# A0A0R0KUQ0, Eukaryotic translation initiation factor 3 subunit H in Glycine max

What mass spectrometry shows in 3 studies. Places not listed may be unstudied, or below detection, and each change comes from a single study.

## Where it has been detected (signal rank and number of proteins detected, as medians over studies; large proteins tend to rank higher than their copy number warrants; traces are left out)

- alternative protein food | #1300 of 4300 (1 study)
- seed | #1400 of 3500 (1 study)
- leaf | #2000 of 7200 (1 study)